## Bos taurus AP3B2 – AP-3 complex subunit beta

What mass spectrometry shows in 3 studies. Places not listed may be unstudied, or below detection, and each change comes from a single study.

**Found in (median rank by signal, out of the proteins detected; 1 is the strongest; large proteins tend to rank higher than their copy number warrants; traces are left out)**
- arcuate nucleus; #220 of 4300 (1 study)
- cerebral cortex; #660 of 1200 (1 study)
- anterior pituitary; #2300 of 3800 (1 study)